== dlg1 (Disks large 1 tumor suppressor protein), Drosophila melanogaster ==

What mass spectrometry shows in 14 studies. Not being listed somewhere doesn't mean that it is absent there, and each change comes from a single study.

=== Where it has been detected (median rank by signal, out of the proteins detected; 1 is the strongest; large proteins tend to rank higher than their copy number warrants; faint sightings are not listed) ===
- head; no. 410 of 4600 (4 studies, 180 to 870)
- prepupa; no. 970 of 6900 (1 study)
- flight muscle; no. 580 of 2200 (1 study)
- whole body; no. 860 of 3100 (3 studies, 750 to 1000)
- larva; no. 1200 of 5100 (2 studies, 960 to 1400)
- testis; no. 1700 of 5700 (1 study)

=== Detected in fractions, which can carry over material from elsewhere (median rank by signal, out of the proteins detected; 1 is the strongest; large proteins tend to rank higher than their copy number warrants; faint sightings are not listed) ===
- brain, mitochondria; no. 270 of 2000 (1 study)
- L2-4 cells, soluble nuclear extract; no. 1100 of 3800 (1 study)

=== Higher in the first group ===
- salm knockdown vs wild type — indirect flight muscles of adult Drosophila melanogaster — 1.8-fold (n=2)
- germ-free vs conventionally reared — whole Drosophila melanogaster flies — 1.8-fold (n=3)

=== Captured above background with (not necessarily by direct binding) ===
- Sickie co-immunoprecipitation vs mCherry control — co-immunoprecipitates from Drosophila melanogaster tissue — quantified only in Sickie pull-down (n=3)

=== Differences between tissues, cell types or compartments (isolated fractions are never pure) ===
- jump muscle vs flight muscle — Drosophila melanogaster — 2.3-fold higher (n=2)